nta1, Protein N-terminal amidase, Schizosaccharomyces pombe

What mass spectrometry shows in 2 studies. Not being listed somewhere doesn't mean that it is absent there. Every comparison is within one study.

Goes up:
* phosphate-free medium for 8 h vs before starvation [Schizosaccharomyces pombe whole-cell lysates]: 1.5×
* phosphate-free medium for 12 h vs before starvation [Schizosaccharomyces pombe whole-cell lysates]: 1.7×
* phosphate-free medium for 24 h vs before starvation [Schizosaccharomyces pombe whole-cell lysates]: 2.3×
* phosphate starvation for 12 h vs phosphate-replete medium [culture medium of Schizosaccharomyces pombe cells grown in defined synthetic medium for 12 h]: 2.7× (n=3)